XP_020953906.1 – heterogeneous nuclear ribonucleoproteins C1/C2 isoform X2 in Sus scrofa

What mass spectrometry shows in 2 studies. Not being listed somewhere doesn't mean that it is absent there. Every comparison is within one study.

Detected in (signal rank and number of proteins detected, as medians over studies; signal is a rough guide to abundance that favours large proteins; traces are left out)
- muscle satellite cells — #150 of 2700 (1 study)
- skeletal muscle — #720 of 2100 (1 study)

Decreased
- differentiated vs proliferating, DMD, in satellite cells isolated from skeletal muscle of 3-day-old pigs and expanded in culture: 1.5x (n=4)